## Metabolites identified in standard rodent chow by positive-mode LC-MS/MS

This is the laboratory chow fed to mice in a study of sleep, stress and the gut. It was sampled at several points during the experiment and analysed by untargeted reverse-phase LC-MS/MS. Compounds were named by matching fragment spectra to reference libraries. Chow is mostly cereal and plant material fortified with vitamins and minerals, so plant secondary metabolites are expected alongside added vitamins.

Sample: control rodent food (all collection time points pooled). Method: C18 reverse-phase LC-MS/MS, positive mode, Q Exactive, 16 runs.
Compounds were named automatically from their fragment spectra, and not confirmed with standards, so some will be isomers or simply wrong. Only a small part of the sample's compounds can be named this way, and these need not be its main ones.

* Arginine	found in 14 of 16 runs
* Dihydroactinidiolide	found in 14 of 16 runs
* N,N'-Diacetylcadaverine	found in 14 of 16 runs
* Pantothenic acid	found in 14 of 16 runs
* Riboflavin	found in 14 of 16 runs
* Diferuloylspermidine	found in 13 of 16 runs
* Enniatin B	found in 13 of 16 runs
* Glycerophosphocholine	found in 13 of 16 runs
* Loliolide	found in 13 of 16 runs
* N6-Succinyladenosine	found in 13 of 16 runs
* 3,4,5-Trimethoxyphenol	found in 12 of 16 runs
* Glu-Tyr	found in 12 of 16 runs
* Azelaic acid	found in 10 of 16 runs
* cyclo(Tyr-Pro)	found in 10 of 16 runs
* Feruloylputrescine	found in 10 of 16 runs
* Lumichrome	found in 10 of 16 runs
* Diferuloylputrescine	found in 9 of 16 runs
* Diosgenin	found in 9 of 16 runs
* Methionine	found in 9 of 16 runs
* Tetrahydroharman-3-carboxylic acid	found in 9 of 16 runs
* Feruloyltyramine	found in 6 of 16 runs
* pyroGlu-Pro	found in 6 of 16 runs
* Glycyl-phenylalanine	found in 5 of 16 runs
* Pyridoxine	found in 5 of 16 runs
* Sinapic acid	found in 5 of 16 runs
* 5'-Deoxy-5'-(methylsulfinyl)adenosine	found in 4 of 16 runs
* Syringic acid	found in 4 of 16 runs
* Dicoumaroylspermidine	found in 3 of 16 runs
* Folic acid	found in 3 of 16 runs
* Spermidine	found in 3 of 16 runs
* Val-Trp	found in 3 of 16 runs
* Fructosyl-lysine	found in 2 of 16 runs
* Indolelactic acid	found in 2 of 16 runs
* Methionine sulfoxide	found in 2 of 16 runs
* Syringaldehyde	found in 2 of 16 runs

Many of the compounds are plant products. These include hydroxycinnamic acid amides such as feruloylputrescine and diferuloylspermidine, and loliolide and dihydroactinidiolide, which are breakdown products of carotenoids. Riboflavin, pantothenic acid, pyridoxine and folic acid are consistent with vitamin fortification, and enniatin B is a Fusarium mycotoxin that commonly occurs in cereal grain.